Protein disulfide isomerase Creld2 (Creld2) in Mus musculus (entries 1 to 170 of 341)

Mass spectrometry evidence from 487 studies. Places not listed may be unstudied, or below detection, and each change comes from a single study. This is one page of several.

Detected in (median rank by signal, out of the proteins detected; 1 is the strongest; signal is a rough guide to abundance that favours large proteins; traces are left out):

pancreatic cancer cells; #150 of 7100 (1 study)
full-grown oocytes; #190 of 3200 (2 studies, 170 to 200)
MIN6 cells; #260 of 5600 (2 studies, 180 to 330)
round spermatids; #300 of 6100 (2 studies, 140 to 470)
prostate; #220 of 3100 (2 studies, 160 to 280)
pancreatic beta cells; #270 of 2700 (2 studies, 250 to 300)
mini-oocytes; #450 of 6000 (1 study)
pancreas; #420 of 4800 (4 studies, 340 to 580)
seminal vesicle; #140 of 560 (1 study)
testis; #460 of 4800 (10 studies, middle half 350 to 800)
spinal cord macrophages; #680 of 8400 (1 study)
Paneth cells (Mus musculus with Salmonella enterica); #520 of 4600 (1 study)
pancreatic islets; #580 of 5700 (6 studies, 120 to 850)
orthotopic ovarian tumor; #240 of 930 (1 study)
peritoneal macrophages; #650 of 6800 (1 study)
small intestine epithelium; #560 of 4900 (1 study)
Paneth cells; #550 of 4600 (1 study)
lung fibroblasts; #700 of 7100 (1 study)
MII oocytes; #530 of 3800 (4 studies, 390 to 1100)
1-cell embryo; #420 of 2000 (2 studies, 260 to 590)
renal proximal tubule cells; #430 of 2000 (1 study)
oocytes; #440 of 2000 (7 studies, 170 to 3500)
2-cell embryo; #420 of 1800 (2 studies, 300 to 540)
skin fibroblasts; #720 of 5400 (1 study)
NSC-34 cells; #820 of 6300 (1 study)
mast cells; #870 of 6600 (1 study)
germinal vesicle oocytes; #720 of 3800 (2 studies, 630 to 810)
Neuro-2a cells; #990 of 6900 (3 studies, 840 to 2400)
Renca cells; #370 of 920 (1 study)
MutuDC cells; #990 of 6400 (1 study)
metaphase II oocytes; #510 of 1600 (1 study)
N9 microglia; #1000 of 6300 (1 study)
late 2-cell embryo; #920 of 5200 (2 studies, 730 to 1100)
tenocytes; #1000 of 6200 (1 study)
MEF cells; #930 of 5100 (1 study)
late 1-cell embryo; #960 of 5200 (2 studies, 650 to 1300)
colon epithelium (Mus musculus with Citrobacter rodentium); #1100 of 6300 (1 study)
spermatocytes; #1100 of 7000 (1 study)
sperm; #890 of 4200 (3 studies, 460 to 1000)
intestine; #1100 of 6000 (4 studies, 720 to 1600)
cancer-associated fibroblasts; #1100 of 5500 (1 study)
splenic red pulp macrophages; #1200 of 6400 (1 study)
ovary; #1500 of 7900 (1 study)
γδT17 cells; #1300 of 6100 (1 study)
spermatogonia; #1300 of 5900 (2 studies, 720 to 1900)
pancreatic epithelial cells; #1200 of 5400 (1 study)
lacrimal gland; #650 of 1500 (1 study)
macrophages; #1300 of 5500 (2 studies, 1000 to 1500)
bone marrow-derived dendritic cells; #920 of 2900 (2 studies, 680 to 1200)
4-cell embryo; #800 of 2000 (3 studies, 440 to 1300)
liver-recruited macrophages; #1200 of 4600 (1 study)
small cell lung cancer cells; #1400 of 5700 (1 study)
lineage-negative bone marrow cells; #1200 of 4000 (1 study)
pancreatic cancer organoids; #1300 of 5100 (1 study)
colon epithelial cells; #1400 of 5800 (4 studies, 1100 to 2500)
primary hepatocytes; #1300 of 4900 (2 studies, 470 to 2100)
hepatocytes; #1400 of 5300 (4 studies, 110 to 1700)
Hoxb8-derived macrophages; #1400 of 5100 (2 studies, 1000 to 1800)
B16 cells; #1500 of 5600 (1 study)
GT1-7 cells; #1200 of 3700 (1 study)
J774A.1 cells; #1600 of 5900 (1 study)
kidney abscess (Mus musculus with Staphylococcus aureus); #930 of 2100 (1 study)
blood basophils; #1200 of 3700 (1 study)
fibroblasts; #1600 of 6400 (2 studies, 1200 to 2100)
cerebrospinal fluid; #960 of 2200 (3 studies, 880 to 1900)
abscess interface (Mus musculus with Staphylococcus aureus); #970 of 2200 (1 study)
fetal liver HSPCs; #1200 of 3300 (1 study)
MH22a cells; #1700 of 6300 (1 study)
RAW264.7 cells; #1500 of 4900 (5 studies, 640 to 1800)
gonadal white adipocytes; #1900 of 7600 (1 study)
spleen; #1700 of 6300 (12 studies, middle half 1300 to 2500)
T cells; #1800 of 6800 (2 studies, 1400 to 2200)
pericytes; #1600 of 5000 (1 study)
activated CD4+ T cells; #1500 of 4600 (2 studies, 1500 to 1600)
pulmonary artery smooth muscle cells; #1100 of 2200 (1 study)
cortical astrocytes; #1800 of 6500 (1 study)
bone marrow-derived dendritic cells (Mus musculus with Murine coronavirus); #1100 of 2600 (1 study)
kidney medullary cells; #1500 of 4200 (1 study)
cultured microglia; #1900 of 7000 (1 study)
CGR8 cells; #1800 of 6000 (1 study)
cardiac endothelial cells; #1100 of 2100 (1 study)
mIMCD-3 cells; #1600 of 5100 (2 studies, 1600 to 1700)
primary myoblasts; #1600 of 5000 (2 studies, 1500 to 1800)
colon; #1400 of 3700 (10 studies, middle half 1200 to 1700)
sublingual gland; #1400 of 3900 (1 study)
Hoxb8-FL cells; #1200 of 2600 (1 study)
thoracic aorta; #2100 of 7900 (1 study)
embryonic fibroblasts; #1700 of 5100 (24 studies, middle half 1300 to 2000)
IMG microglial cells; #2100 of 7700 (2 studies, 1500 to 2700)
bone marrow-derived macrophages; #1800 of 5600 (10 studies, middle half 1700 to 2100)
liver; #1700 of 5100 (74 studies, middle half 1300 to 2200)
blood progenitor cells; #2200 of 8300 (1 study)
podocytes; #1800 of 5500 (2 studies, 1300 to 2300)
intestinal epithelial cells; #2100 of 7300 (1 study)
cortical thymic epithelial cells; #1300 of 2900 (1 study)
femur; #2000 of 6200 (1 study)
small intestine; #1900 of 6000 (2 studies, 1600 to 2300)
lung tumor; #1900 of 5500 (1 study)
ML-1 cells; #2100 of 7000 (1 study)
E0771 cells; #2000 of 6000 (1 study)
bEnd.3 cells; #1800 of 5300 (2 studies, 1800 to 1900)
KPK cells; #1500 of 3700 (1 study)
thymus; #2200 of 7800 (3 studies, 2000 to 2500)
muscle satellite cells; #1300 of 2700 (1 study)
posterior presomitic mesoderm; #2200 of 7400 (1 study)
Y1 cells; #1500 of 3400 (1 study)
cytotoxic T cells; #2100 of 6600 (5 studies, 1700 to 2400)
forearm bone; #2100 of 6400 (1 study)
alveolar type 2 cells; #1600 of 3700 (1 study)
KP-1 cells; #1600 of 3600 (1 study)
peritoneal mast cells; #1900 of 4700 (1 study)
embryo; #2000 of 5400 (2 studies, 1100 to 2900)
stomach; #2400 of 7700 (3 studies, 2000 to 3800)
MPC3 cells; #1400 of 2500 (1 study)
ileum; #1700 of 3800 (2 studies, 850 to 2600)
LLC cells; #2100 of 5500 (1 study)
submandibular gland; #1700 of 3900 (1 study)
microglia; #2200 of 6100 (8 studies, middle half 1500 to 2600)
cardiac outflow tract; #2200 of 6200 (1 study)
circle of Willis; #1800 of 4000 (1 study)
somites; #2500 of 7500 (1 study)
lung; #2300 of 6300 (14 studies, middle half 1900 to 2900)
kidney cortex; #1200 of 1800 (1 study)
natural killer cells; #1900 of 4600 (2 studies, 1700 to 2200)
RIL-175 cells; #1300 of 1900 (1 study)
Th2 cells; #2400 of 7200 (2 studies, 2300 to 2600)
BMA3.1A7 cells; #2200 of 5500 (1 study)
brain endothelial cells; #2000 of 4900 (4 studies, 1600 to 2400)
pelvis; #2300 of 6100 (1 study)
AML cells; #2200 of 5600 (1 study)
NCU10K cells; #1800 of 3600 (1 study)
CD4+ T cells; #2500 of 7100 (7 studies, 1900 to 3600)
gastruloids; #2100 of 5000 (1 study)
Hoxb8 progenitor cells; #2000 of 4800 (1 study)
bone marrow neutrophils; #1900 of 4000 (3 studies, 1400 to 2500)
pluripotent stem cells; #2500 of 7000 (1 study)
activated splenocytes; #2100 of 5000 (1 study)
Ba/F3 cells; #2200 of 5300 (2 studies, 2000 to 2400)
anterior presomitic mesoderm; #2600 of 7500 (1 study)
kidney glomerulus; #2800 of 8800 (1 study)
leukemia stem cells; #2300 of 6100 (2 studies, 2100 to 2600)
neural stem cells; #1900 of 4000 (3 studies, 1900 to 3400)
immortalized bone marrow-derived macrophages; #2100 of 4800 (4 studies, 1600 to 2900)
oocytes and preimplantation embryos; #1600 of 2600 (1 study)
8-cell embryo; #1500 of 2400 (3 studies, 750 to 2400)
kidney tubules; #2400 of 6100 (2 studies, 2300 to 2500)
embryonic stem cells; #2200 of 5000 (21 studies, middle half 2000 to 2500)
peritoneal exudate cells; #2200 of 4700 (1 study)
gastric epithelial cells; #2100 of 4400 (1 study)
sciatic nerve; #2500 of 6400 (5 studies, 2200 to 4000)
NIH-3T3 cells; #2200 of 4900 (7 studies, 1400 to 4100)
lens; #1800 of 3200 (1 study)
cecum; #2100 of 4200 (1 study)
intestinal organoids; #2100 of 4400 (2 studies, 1600 to 2700)
bone marrow; #2600 of 6200 (3 studies, 1700 to 3400)
lung neutrophils; #2000 of 4000 (2 studies, 1700 to 2400)
lymph node T cells; #2700 of 7000 (1 study)
saliva; #1600 of 2200 (1 study)
activated B cells; #2900 of 7800 (2 studies, 2600 to 3300)
forebrain excitatory neurons; #2300 of 4700 (1 study)
jejunum; #2900 of 7600 (2 studies, 2500 to 3400)
CD8+ T cells; #2800 of 6800 (12 studies, middle half 2200 to 3200)
liver sinusoidal endothelial cells; #2800 of 6500 (1 study)
diaphragm; #2700 of 6100 (1 study)
neural retina; #2500 of 5300 (1 study)
visceral adipose tissue; #2800 of 6300 (2 studies, 2700 to 2900)
lung adenocarcinoma cells; #2600 of 5500 (1 study)
large intestine; #3000 of 7300 (1 study)
Hepa 1-6 cells; #2800 of 6100 (2 studies, 1900 to 3700)
AML12 cells; #2300 of 4100 (3 studies, 1100 to 2400)